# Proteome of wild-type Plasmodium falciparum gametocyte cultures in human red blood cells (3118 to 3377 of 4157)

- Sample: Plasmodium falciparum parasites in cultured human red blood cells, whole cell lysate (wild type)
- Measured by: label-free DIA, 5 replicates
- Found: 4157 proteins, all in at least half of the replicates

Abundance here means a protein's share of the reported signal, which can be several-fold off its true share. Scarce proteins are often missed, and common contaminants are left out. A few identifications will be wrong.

| rank | symbol | accession | description | abundance (ppm) | detected in |
| --- | --- | --- | --- | --- | --- |
| 3118 | PF3D7_0935400 | Q8I2G6 | Gametocyte development protein 1 | 22 | 5/5 |
| 3119 | PF3D7_1339500 | A0A5K1K9F4 | Mitochondrial ribosomal protein L49, putative | 22 | 5/5 |
| 3120 | PF3D7_1449700 | Q8IKX8 | Exosome complex exonuclease RRP6 | 22 | 5/5 |
| 3121 | PF3D7_0312900 | O77342 | Uncharacterized protein | 22 | 5/5 |
| 3122 | PF3D7_0207400 | O96163 | Serine repeat antigen 7 | 22 | 5/5 |
| 3123 | PF3D7_1132400 | Q8II41 | Uncharacterized protein | 22 | 5/5 |
| 3124 | PF3D7_1017500 | Q8IJM4 | Myosin essential light chain ELC | 22 | 4/5 |
| 3125 | PF3D7_0211300 | Q8I661 | Ubiquinol-cytochrome-c reductase complex assembly factor 1, putative | 22 | 5/5 |
| 3126 | PF3D7_0831200 | C0H4Z5 | DnaJ protein, putative | 22 | 5/5 |
| 3127 | PF3D7_1115100 | C6S3F1 | Uncharacterized protein | 22 | 4/5 |
| 3128 | PF3D7_1005600 | C6S3C2 | DnaJ protein, putative | 22 | 5/5 |
| 3129 | PF3D7_1125900 | Q8IIA5 | XTBD domain-containing protein, putative | 22 | 4/5 |
| 3130 | PF3D7_1035400 | Q8IJ55 | Merozoite surface protein 3 | 22 | 5/5 |
| 3131 | EIF6 | Q8IE00 | Eukaryotic translation initiation factor 6 | 22 | 5/5 |
| 3132 | PF3D7_1209300 | Q7KQK4 | Telomere repeat-binding zinc finger protein | 22 | 5/5 |
| 3133 | PF3D7_0203100 | O96134 | Protein kinase, putative | 22 | 5/5 |
| 3134 | PF3D7_0509400 | Q8I410 | DNA-directed RNA polymerase | 22 | 5/5 |
| 3135 | PF3D7_1331200 | A0A5K1K984 | Uncharacterized protein | 22 | 5/5 |
| 3136 | PF3D7_0206600 | O96159 | DNA-directed RNA polymerase subunit | 22 | 5/5 |
| 3137 | PF3D7_1301400 | Q8IEJ2 | Uncharacterized protein | 22 | 5/5 |
| 3138 | PF3D7_0515400 | C0H4E0 | Uncharacterized protein | 22 | 5/5 |
| 3139 | PF3D7_1409000 | Q8IM06 | WD repeat-containing protein, putative | 22 | 5/5 |
| 3140 | PF3D7_0818600 | A0A143ZYA4 | BEM46-like protein, putative | 22 | 5/5 |
| 3141 | PF3D7_0814400 | Q8IAY0 | Phospholipase DDHD1, putative | 22 | 5/5 |
| 3142 | PF3D7_1457800 | Q8IKQ2 | Uncharacterized protein | 22 | 5/5 |
| 3143 | PF3D7_0205200 | O96147 | MORN repeat protein, putative | 22 | 5/5 |
| 3144 | PF3D7_0729700 | Q8IBG3 | Uncharacterized protein | 22 | 5/5 |
| 3145 | PF3D7_1215200 | Q8I5Q4 | Peptidyl-prolyl cis-trans isomerase | 22 | 4/5 |
| 3146 | PF3D7_1131800 | Q8II47 | Oxysterol-binding protein, putative | 22 | 5/5 |
| 3147 | PF3D7_0925400 | Q8I2Q4 | Serine/threonine-protein phosphatase | 22 | 5/5 |
| 3148 | PF3D7_1017100 | Q8IJM8 | Rhoptry neck protein 12 | 22 | 5/5 |
| 3149 | PF3D7_0611700 | C0H4H3 | 60S ribosomal protein L39 | 22 | 5/5 |
| 3150 | PF3D7_1110000 | C6S3E8 | Uncharacterized protein | 22 | 4/5 |
| 3151 | RIPR | O97302 | Rh5-interacting protein | 21 | 5/5 |
| 3152 | PF3D7_1411500 | Q8ILY0 | MI domain-containing protein | 21 | 5/5 |
| 3153 | PF3D7_0717100 | C0H4N1 | Macro domain-containing protein | 21 | 5/5 |
| 3154 | PF3D7_0203300 | O96136 | ERCC1 nucleotide excision repair protein, putative | 21 | 5/5 |
| 3155 | PF3D7_1474700 | Q8IK91 | Protein kinase, putative | 21 | 4/5 |
| 3156 | PF3D7_1146200 | Q8IHQ6 | Uncharacterized protein | 21 | 4/5 |
| 3157 | PF3D7_1342900 | C0H5G5 | AP2 domain transcription factor, putative | 21 | 4/5 |
| 3158 | PF3D7_1140300 | Q8IHW2 | P-loop containing nucleoside triphosphate hydrolase, putative | 21 | 5/5 |
| 3159 | PF3D7_0813600 | Q8IAX2 | Translation initiation factor SUI1, putative | 21 | 5/5 |
| 3160 | PF3D7_0411800 | Q9U0H2 | Uncharacterized protein | 21 | 5/5 |
| 3161 | PF3D7_1329400 | Q8IE53 | AMP deaminase | 21 | 5/5 |
| 3162 | PF3D7_1328900 | Q8IE48 | PUB domain-containing protein, putative | 21 | 4/5 |
| 3163 | PF3D7_1220600 | Q8I5K7 | Uncharacterized protein | 21 | 5/5 |
| 3164 | PF3D7_1422100 | Q8ILN1 | Mitochondrial ribosomal protein L21, putative | 21 | 4/5 |
| 3165 | PF3D7_0929600 | Q8I2L4 | G2 protein, putative | 21 | 5/5 |
| 3166 | PF3D7_0323200 | O97300 | Uncharacterized protein | 21 | 5/5 |
| 3167 | PF3D7_0512300 | Q8I3Y3 | CDK-activating kinase assembly factor MAT1 | 21 | 5/5 |
| 3168 | PF3D7_1320500 | C0H5C6 | SNARE protein, putative | 21 | 5/5 |
| 3169 | PF3D7_1369200 | A0A5K1K8M3 | Development protein | 21 | 5/5 |
| 3170 | PF3D7_1425400 | Q8ILK9 | DEAD/DEAH box helicase, putative | 21 | 4/5 |
| 3171 | PF3D7_0802700 | Q8IAM7 | Uncharacterized protein | 21 | 5/5 |
| 3172 | PF3D7_0202600.1 | A0A143ZY32 | Nucleic acid binding protein, putative | 21 | 5/5 |
| 3173 | PF3D7_1437100 | Q8IL95 | Rubredoxin-like domain-containing protein | 21 | 5/5 |
| 3174 | PF3D7_1350000 | A0A5K1K9A3 | Uncharacterized protein | 21 | 5/5 |
| 3175 | PF3D7_1338000 | C0H5F8 | LMBR1 domain-containing protein, putative | 21 | 5/5 |
| 3176 | PF3D7_0210800 | O96190 | Uncharacterized protein | 21 | 5/5 |
| 3177 | PF3D7_0620600 | C6KT46 | Uncharacterized protein | 21 | 5/5 |
| 3178 | PF3D7_1250000 | Q8I4T4 | rRNA-processing protein FCF2, putative | 21 | 4/5 |
| 3179 | PF3D7_1302700 | Q8IET8 | ATP-dependent RNA helicase DHR1, putative | 21 | 5/5 |
| 3180 | RPS30 | O96269 | Small ribosomal subunit protein eS30 | 21 | 5/5 |
| 3181 | PF3D7_1315700 | Q8IEF7 | tRNA (adenine(58)-N(1))-methyltransferase | 21 | 5/5 |
| 3182 | PF3D7_1363000 | A0A5K1K998 | Uncharacterized protein | 21 | 5/5 |
| 3183 | PF3D7_1421600 | Q8ILN4 | Uncharacterized protein | 21 | 5/5 |
| 3184 | PF3D7_1475200 | Q8IK86 | HA2 domain-containing protein | 21 | 5/5 |
| 3185 | PF3D7_1436700 | Q8IL99 | Uncharacterized protein | 21 | 5/5 |
| 3186 | PF3D7_0603000 | C6KSN0 | Sde2_N_Ubi domain-containing protein | 21 | 5/5 |
| 3187 | PF3D7_0907000 | C0H523 | Uncharacterized protein | 21 | 4/5 |
| 3188 | PF3D7_0809800 | C0H4T4 | Uncharacterized protein | 21 | 5/5 |
| 3189 | PF3D7_1014400 | Q8IJQ1 | MO15-related protein kinase | 21 | 5/5 |
| 3190 | PF3D7_1437600 | Q8IL90 | Uncharacterized protein | 21 | 5/5 |
| 3191 | PF3D7_0601200 | C6KSL5 | Pfmc-2TM Maurer's cleft two transmembrane protein | 20 | 5/5 |
| 3192 | PF3D7_1132900 | Q8II35 | Glycine cleavage system H protein | 20 | 4/5 |
| 3193 | PF3D7_0301400 | C0H467 | Uncharacterized protein | 20 | 3/5 |
| 3194 | PF3D7_0521800 | C0H4F6 | AFG1-like ATPase, putative | 20 | 5/5 |
| 3195 | PF3D7_1452400 | Q8IKV2 | Homeobox-containing protein | 20 | 5/5 |
| 3196 | PF3D7_1230300 | Q8I5B7 | Subpellicular microtubule protein 2, putative | 20 | 3/5 |
| 3197 | PF3D7_0217400 | A0A143ZYK0 | Uncharacterized protein | 20 | 4/5 |
| 3198 | PF3D7_0313800 | C0H472 | Uncharacterized protein | 20 | 5/5 |
| 3199 | PF3D7_1012500 | Q8IJS0 | Phosphoglucomutase, putative | 20 | 5/5 |
| 3200 | PF3D7_1371900 | C0H5M6 | Uncharacterized protein | 20 | 4/5 |
| 3201 | PF3D7_1317900 | Q8IED7 | Nucleolar complex protein 4, putative | 20 | 5/5 |
| 3202 | PF3D7_0906600 | Q8I383 | Zinc finger protein, putative | 20 | 5/5 |
| 3203 | PF3D7_0415800 | Q8I1S9 | RING zinc finger protein, putative | 20 | 5/5 |
| 3204 | PF3D7_0217600 | O96256 | Uncharacterized protein | 20 | 5/5 |
| 3205 | PF3D7_0509800 | Q8I406 | Phosphatidylinositol 4-kinase | 20 | 5/5 |
| 3206 | PF3D7_0305400 | Q9NLB5 | Uncharacterized protein | 20 | 5/5 |
| 3207 | PF3D7_0513400 | C0H4D6 | GTP-binding protein, putative | 20 | 5/5 |
| 3208 | PF3D7_0303600 | Q8I224 | Plasmoredoxin | 20 | 5/5 |
| 3209 | PF3D7_1228700 | Q8I5D1 | Uncharacterized protein | 20 | 5/5 |
| 3210 | PF3D7_1324500 | Q8IE72 | DEAD box helicase, putative | 20 | 5/5 |
| 3211 | PF3D7_1317600 | C0H5C1 | Uncharacterized protein | 20 | 5/5 |
| 3212 | PF3D7_0211600 | O96196 | UDP-N-acetylglucosamine transferase subunit ALG14, putative | 20 | 5/5 |
| 3213 | PF3D7_1304700 | Q76NM8 | Cyclin | 20 | 5/5 |
| 3214 | PF3D7_0628900 | C6KTC4 | RAP protein, putative | 20 | 5/5 |
| 3215 | PF3D7_1110800 | C6S3E9 | Calmodulin binding protein | 20 | 5/5 |
| 3216 | PF3D7_1476800 | Q8IK68 | Lysophospholipase, putative | 20 | 5/5 |
| 3217 | PF3D7_0512800 | Q8I3X9 | Uncharacterized protein | 20 | 5/5 |
| 3218 | PF3D7_1027200 | Q8IJD1 | Mitochondrial ribosomal protein S22, putative | 20 | 4/5 |
| 3219 | PF3D7_1303300 | Q8IET2 | Uncharacterized protein | 20 | 5/5 |
| 3220 | PF3D7_0417400 | C0H4B0 | Uncharacterized protein | 20 | 5/5 |
| 3221 | PF3D7_0728800 | Q8IBH0 | Uncharacterized protein | 20 | 5/5 |
| 3222 | PF3D7_1146700 | Q8IHQ1 | Kinesin-like protein | 20 | 5/5 |
| 3223 | PF3D7_1245500 | A0A144A322 | Uncharacterized protein | 20 | 5/5 |
| 3224 | MAL7P1.110 | Q8IBP3 | Inosine triphosphate pyrophosphatase | 20 | 5/5 |
| 3225 | PF3D7_1439100 | Q8IL78 | DEAD/DEAH box helicase, putative | 20 | 5/5 |
| 3226 | PF3D7_0724600 | Q8IBK6 | Protein kinase, putative | 20 | 5/5 |
| 3227 | PF3D7_1018100 | Q8IJL9 | Uncharacterized protein | 20 | 5/5 |
| 3228 | PF3D7_0722000 | Q8IBN2 | RanBP2-type domain-containing protein | 20 | 5/5 |
| 3229 | PF3D7_0410500 | Q9U0I3 | Uncharacterized protein | 20 | 5/5 |
| 3230 | PF3D7_1326900 | C0H5E2 | KIF-binding protein | 20 | 5/5 |
| 3231 | PF3D7_0931200 | C0Z3M5 | Selenoprotein | 20 | 5/5 |
| 3232 | PF3D7_1204700 | Q8I5Z8 | Uncharacterized protein | 20 | 5/5 |
| 3233 | PF3D7_1113700 | Q8IIM5 | Glyoxalase I | 20 | 5/5 |
| 3234 | PF3D7_0517600 | Q8I3T2 | F-actin-capping protein subunit beta | 20 | 5/5 |
| 3235 | PF3D7_0518000 | C0H4E6 | NOSIP domain-containing protein, putative | 20 | 5/5 |
| 3236 | PF3D7_0614600 | C6KSY7 | Uncharacterized protein | 20 | 5/5 |
| 3237 | PF3D7_0207800 | O96165 | Serine repeat antigen 3 | 20 | 5/5 |
| 3238 | PF3D7_0901800 | C0H512 | Uncharacterized protein | 20 | 5/5 |
| 3239 | PF3D7_0504400 | Q8I457 | RNA helicase | 20 | 5/5 |
| 3240 | PF3D7_1018200 | C6S3C9 | Serine/threonine-protein phosphatase | 20 | 5/5 |
| 3241 | PF3D7_1220300 | Q8I5L0 | Cell cycle associated protein, putative | 20 | 5/5 |
| 3242 | PF3D7_1211000 | Q8I5U0 | Kinesin-7, putative | 20 | 4/5 |
| 3243 | PF3D7_0703200 | Q8IC38 | Uncharacterized protein | 20 | 5/5 |
| 3244 | PF3D7_1128500 | Q8II78 | Fe-S cluster assembly protein, putative | 20 | 5/5 |
| 3245 | PF3D7_0710700 | Q8IBY3 | Uncharacterized protein | 20 | 4/5 |
| 3246 | PF3D7_0204300 | O96141 | Uncharacterized protein | 20 | 3/5 |
| 3247 | PF3D7_0528900 | C0H4G6 | Uncharacterized protein | 20 | 5/5 |
| 3248 | PF3D7_0804600 | C0H4R3 | tRNA pseudouridine synthase, putative | 20 | 5/5 |
| 3249 | PF3D7_0931000 | Q8I2K5 | Elongation factor Tu, putative | 20 | 5/5 |
| 3250 | PF3D7_1418300 | Q8ILR3 | Calmodulin, putative | 19 | 5/5 |
| 3251 | PF3D7_1242900 | Q8I500 | Mitochondrial import inner membrane translocase subunit TIM13, putative | 19 | 4/5 |
| 3252 | PF3D7_0322400 | C0H485 | Regulator of initiation factor 2 (eIF2) | 19 | 5/5 |
| 3253 | PF3D7_0623300 | C6KT69 | EGF-like membrane protein, putative | 19 | 4/5 |
| 3254 | PF3D7_0916200 | Q8I2Z0 | Uncharacterized protein | 19 | 5/5 |
| 3255 | PF3D7_1015400 | Q8IJP1 | RMI1_N domain-containing protein | 19 | 5/5 |
| 3256 | PF3D7_0826200 | Q8IB95 | Alpha/beta hydrolase, putative | 19 | 5/5 |
| 3257 | PF3D7_0908100 | C0H525 | Apicoplast integral membrane protein, putative | 19 | 5/5 |
| 3258 | PF3D7_0316000 | O77394 | Microneme associated antigen | 19 | 5/5 |
| 3259 | PF3D7_0215300 | O96232 | Acyl-CoA synthetase | 19 | 5/5 |
| 3260 | PF3D7_0420100 | Q8I1N8 | Non-specific serine/threonine protein kinase | 19 | 5/5 |
| 3261 | PF3D7_0219900 | O96274 | Uncharacterized protein | 19 | 5/5 |
| 3262 | PF3D7_0925100 | Q8I2Q7 | Uncharacterized protein | 19 | 5/5 |
| 3263 | PF3D7_1246900 | Q8I4W3 | RAC-beta serine/threonine protein kinase | 19 | 5/5 |
| 3264 | PF3D7_1006000 | Q8IJY0 | IMP1-like protein, putative | 19 | 5/5 |
| 3265 | PF3D7_1202900 | Q8I616 | High mobility group protein B1 | 19 | 5/5 |
| 3266 | PF3D7_0418300 | Q8I1Q4 | Uncharacterized protein | 19 | 5/5 |
| 3267 | PF3D7_0504800 | C0H4C4 | Uncharacterized protein | 19 | 5/5 |
| 3268 | PF3D7_0217000 | O96251 | Uncharacterized protein | 19 | 5/5 |
| 3269 | PF3D7_0528000 | A0A5K1K941 | Proteasome maturation factor UMP1, putative | 19 | 5/5 |
| 3270 | PF3D7_0915200 | Q8I300 | Ribonuclease H2 subunit C, putative | 19 | 5/5 |
| 3271 | PF3D7_1201900 | Q8I626 | Uncharacterized protein | 19 | 5/5 |
| 3272 | PF3D7_1344300 | C0H5H1 | Zinc finger protein, putative | 19 | 5/5 |
| 3273 | PF3D7_0205300 | O96148 | Uncharacterized protein | 19 | 5/5 |
| 3274 | PF3D7_0512500 | Q8I3Y1 | Uncharacterized protein | 19 | 5/5 |
| 3275 | CyRPA | Q8IFM8 | Cysteine-rich protective antigen | 19 | 5/5 |
| 3276 | PF3D7_1224800 | Q8I5G9 | Uncharacterized protein | 19 | 5/5 |
| 3277 | PF3D7_0724500 | Q8IBK7 | Uncharacterized protein | 19 | 5/5 |
| 3278 | PF3D7_1251100 | Q8I4S3 | Uncharacterized protein | 19 | 5/5 |
| 3279 | PF11_0455 | Q8IHS4 | Coiled-coil domain-containing protein PF3D7_1144200 | 19 | 5/5 |
| 3280 | PFA_0530c | Q8I236 | Adenylate kinase isoenzyme 6 homolog | 19 | 5/5 |
| 3281 | PF3D7_0623700 | C6KT73 | RNA helicase | 19 | 5/5 |
| 3282 | PF3D7_0418600 | Q8I1Q1 | Regulator of chromosome condensation, putative | 19 | 5/5 |
| 3283 | PF3D7_1332400 | A0A5K1K8X2 | Nucleotidyltransferase, putative | 19 | 5/5 |
| 3284 | PF3D7_0913700 | Q8I315 | Uncharacterized protein | 19 | 5/5 |
| 3285 | PF3D7_1311700 | Q8I6T6 | Cytochrome c, putative | 19 | 4/5 |
| 3286 | PF3D7_0216200 | O96240 | DNA/RNA-binding protein Alba-like domain-containing protein | 19 | 5/5 |
| 3287 | PF3D7_0319900 | O97279 | Uncharacterized protein | 19 | 5/5 |
| 3288 | PF3D7_1469300 | Q8IKE4 | Pre-rRNA-processing protein PNO1, putative | 19 | 5/5 |
| 3289 | PF3D7_1406600 | Q8IM28 | ATP-dependent Clp protease regulatory subunit ClpC | 19 | 4/5 |
| 3290 | PF3D7_0728300 | Q8IBH4 | Uncharacterized protein | 19 | 5/5 |
| 3291 | PF3D7_0508600 | A0A5K1K8H8 | Uncharacterized protein | 19 | 5/5 |
| 3292 | PF3D7_1326200 | Q8IE58 | Uncharacterized protein | 19 | 5/5 |
| 3293 | PF3D7_0625400 | C6KT90 | Uncharacterized protein | 18 | 5/5 |
| 3294 | PF3D7_0627600 | C6KTB2 | Uncharacterized protein | 18 | 5/5 |
| 3295 | PF3D7_1034700 | Q8IJ63 | ADP-ribosylation factor, putative | 18 | 5/5 |
| 3296 | PF3D7_0516400 | Q8I3U4 | Phosducin-like protein 1, putative | 18 | 5/5 |
| 3297 | PF3D7_0315500 | O97270 | Mitochondrial ribosomal protein L29/L47, putative | 18 | 5/5 |
| 3298 | PF3D7_1034500 | Q8IJ65 | Uncharacterized protein | 18 | 5/5 |
| 3299 | PF3D7_1469600 | Q8IKE1 | Acetyl-CoA carboxylase | 18 | 5/5 |
| 3300 | ARG | Q8I384 | Arginase | 18 | 5/5 |
| 3301 | PF3D7_1243500 | A0A144A0N0 | Vacuolar-sorting protein SNF7, putative | 18 | 5/5 |
| 3302 | PF3D7_1244700 | Q8I4Y4 | Uncharacterized protein | 18 | 5/5 |
| 3303 | PF3D7_0924200 | Q8I2R5 | Heptatricopeptide repeat-containing protein, putative | 18 | 5/5 |
| 3304 | PF3D7_1138100 | Q8IHY3 | Ubiquitin-related modifier 1 homolog | 18 | 5/5 |
| 3305 | PF3D7_1030600 | Q8IJ99 | Probable tRNA N6-adenosine threonylcarbamoyltransferase | 18 | 5/5 |
| 3306 | PF3D7_0806000 | C0H4S0 | AAA family ATPase, putative | 18 | 5/5 |
| 3307 | PF3D7_0213900 | O96219 | RTR1 domain-containing protein, putative | 18 | 5/5 |
| 3308 | PF3D7_0918700 | Q8I2W6 | Uncharacterized protein | 18 | 5/5 |
| 3309 | PF3D7_1221400 | Q8I5J9 | Inner membrane complex protein 1h, putative | 18 | 4/5 |
| 3310 | PF3D7_0831100 | C0H4Z4 | Surface-associated interspersed protein 8.1 (SURFIN 8.1) | 18 | 5/5 |
| 3311 | PF3D7_1239500 | Q8I528 | DNA topoisomerase 2 | 18 | 5/5 |
| 3312 | PF3D7_1031200 | Q8IJ93 | MORN repeat-containing protein 1 | 18 | 5/5 |
| 3313 | PF3D7_1453200 | Q8IKU5 | Uncharacterized protein | 18 | 5/5 |
| 3314 | PF3D7_1145600 | A0A143ZYV4 | TMEM65 domain-containing protein, putative | 18 | 5/5 |
| 3315 | DDX31 | Q8IBN8 | ATP-dependent DNA helicase DDX31 | 18 | 5/5 |
| 3316 | rps7 | Q25819 | Apicoplast ribosomal protein S7 | 18 | 5/5 |
| 3317 | PF3D7_1313300 | C0H5B2 | Peptidylprolyl isomerase | 18 | 5/5 |
| 3318 | PF3D7_1035000 | Q8IJ59 | U2 snRNA/tRNA pseudouridine synthase, putative | 18 | 5/5 |
| 3319 | PF3D7_0105500 | Q8I286 | Uncharacterized protein | 18 | 5/5 |
| 3320 | PF3D7_1230900 | A0A144A2N6 | Non-specific serine/threonine protein kinase | 18 | 4/5 |
| 3321 | PF3D7_1413400 | Q8ILW1 | 30S ribosomal protein S9, putative | 18 | 5/5 |
| 3322 | PF3D7_1454200 | Q8IKT7 | Uncharacterized protein | 18 | 5/5 |
| 3323 | PF3D7_1013800 | Q8IJQ7 | Uncharacterized protein | 18 | 4/5 |
| 3324 | PF3D7_1244500 | Q8I4Y6 | Uncharacterized protein | 18 | 5/5 |
| 3325 | PF3D7_0710000 | Q8IBZ0 | Uncharacterized protein | 18 | 5/5 |
| 3326 | PF14_0570 | Q8IKN4 | NAD(P)H-hydrate epimerase | 18 | 5/5 |
| 3327 | PF3D7_1248800 | Q8I4U6 | Uncharacterized protein | 18 | 5/5 |
| 3328 | PF3D7_1343500 | A0A5K1K8C4 | Uncharacterized protein | 18 | 5/5 |
| 3329 | PF3D7_1423300 | Q8ILL9 | Serine/threonine-protein phosphatase | 18 | 5/5 |
| 3330 | PF3D7_0509900 | Q8I405 | Nse4_C domain-containing protein | 18 | 5/5 |
| 3331 | PF3D7_1448800 | Q8IKY5 | Appr-1-p processing domain protein | 18 | 5/5 |
| 3332 | PF3D7_0407400 | Q9U0L2 | Uncharacterized protein | 18 | 4/5 |
| 3333 | PF3D7_1102700 | Q7KQK8 | Early transcribed membrane protein 11.1 | 18 | 4/5 |
| 3334 | PF3D7_1338600 | A0A5K1K898 | Uncharacterized protein | 18 | 5/5 |
| 3335 | PF3D7_1430000 | Q8ILG4 | Ion transport domain-containing protein | 18 | 5/5 |
| 3336 | PF3D7_0802600 | C0H4R1 | Adenylyl cyclase beta | 18 | 4/5 |
| 3337 | PF3D7_1146100 | Q8IHQ7 | PH domain-containing protein | 18 | 5/5 |
| 3338 | PF3D7_1211500 | Q8I5T6 | Mitochondrial ribosomal protein S18, putative | 18 | 5/5 |
| 3339 | CS | C6KT66 | Chorismate synthase | 18 | 5/5 |
| 3340 | PF3D7_1223600 | Q8I5I1 | Uncharacterized protein PF3D7_1223600 | 18 | 5/5 |
| 3341 | PF3D7_0524500 | Q8I3M0 | Uncharacterized protein | 18 | 4/5 |
| 3342 | SET1 | C6KTD2 | Putative histone-lysine N-methyltransferase 1 | 18 | 5/5 |
| 3343 | PF3D7_0911400 | Q8I338 | NAA35-like N-terminal domain-containing protein | 18 | 5/5 |
| 3344 | PF3D7_1036300 | Q8IJ45 | Duffy binding-like merozoite surface protein 2 | 18 | 5/5 |
| 3345 | PF3D7_1204200 | Q8I604 | Uncharacterized protein | 18 | 5/5 |
| 3346 | PF3D7_1142700 | Q8IHT8 | Methyltransferase, putative | 18 | 5/5 |
| 3347 | PF3D7_1367900 | C0H5L1 | Uncharacterized protein | 18 | 5/5 |
| 3348 | PF3D7_1467200 | Q8IKG5 | WD repeat-containing protein 79, putative | 18 | 5/5 |
| 3349 | PF3D7_1141800 | Q8IHU7 | EELM2 domain-containing protein, putative | 18 | 5/5 |
| 3350 | PF3D7_0923500 | Q8I2S1 | Cyclin-dependent kinases regulatory subunit | 18 | 5/5 |
| 3351 | PF3D7_0819100 | Q8IB26 | BRIX domain, putative | 18 | 4/5 |
| 3352 | PF3D7_1229900.1 | A0A144A1R4 | Dynein regulatory complex subunit 7 MORN domain-containing protein | 18 | 5/5 |
| 3353 | PF3D7_1315100 | Q8IEG4 | Serine/threonine protein kinase PK9 | 18 | 5/5 |
| 3354 | PF3D7_0104300 | Q8I296 | Ubiquitin carboxyl-terminal hydrolase 1, putative | 18 | 5/5 |
| 3355 | PF3D7_1456100 | Q8IKR8 | Glycine hydroxymethyltransferase | 18 | 4/5 |
| 3356 | PF3D7_0408600 | Q9U0K0 | Sporozoite invasion-associated protein 1 | 18 | 5/5 |
| 3357 | PF3D7_1415100 | Q8ILU5 | Uncharacterized protein | 17 | 5/5 |
| 3358 | PF3D7_0616500 | C6KT06 | TRAP-like protein | 17 | 5/5 |
| 3359 | FD | Q8IED5 | Ferredoxin, apicoplast | 17 | 5/5 |
| 3360 | PF3D7_0612200 | C6KSW6 | Leucine-rich repeat protein | 17 | 5/5 |
| 3361 | PF3D7_1128900 | A0A143ZYW1 | Uncharacterized protein | 17 | 5/5 |
| 3362 | PF3D7_0517200 | Q8I3T6 | Thioredoxin-like associated protein 2 | 17 | 4/5 |
| 3363 | PF3D7_1452600 | Q8IKV0 | DCB domain-containing protein | 17 | 5/5 |
| 3364 | PF3D7_0611000 | C6KSV5 | SNARE associated Golgi protein, putative | 17 | 5/5 |
| 3365 | PF3D7_1023400 | Q8IJH1 | HORMA domain protein, putative | 17 | 5/5 |
| 3366 | PF3D7_1210900 | Q8I5U1 | GPI mannosyltransferase 1 | 17 | 5/5 |
| 3367 | PF3D7_0509200 | Q8I412 | Leucine-rich repeat protein | 17 | 5/5 |
| 3368 | PF3D7_0827000 | Q8IBA2 | ATP-dependent RNA helicase DBP10, putative | 17 | 5/5 |
| 3369 | PF3D7_0609200 | C6KST9 | Citrate synthase-like protein, putative | 17 | 5/5 |
| 3370 | PF3D7_0801300 | Q8IAL0 | von Willebrand factor A domain-related protein | 17 | 5/5 |
| 3371 | PF3D7_1440000 | Q8IL70 | Uncharacterized protein | 17 | 5/5 |
| 3372 | PF3D7_1310800 | Q8IEK8 | Tetratricopeptide repeat protein, putative | 17 | 5/5 |
| 3373 | PF3D7_1401800 | Q8IM71 | Choline kinase | 17 | 5/5 |
| 3374 | PF3D7_0726050 | A0A5K1K8M1 | Early transcribed membrane protein | 17 | 5/5 |
| 3375 | PF3D7_1421800 | Q8ILN3 | Uncharacterized protein | 17 | 5/5 |
| 3376 | PF3D7_0515300 | Q8I3V5 | Phosphatidylinositol 3-kinase | 17 | 5/5 |
| 3377 | PF3D7_0723000 | Q8IBM3 | tRNA(His) guanylyltransferase | 17 | 5/5 |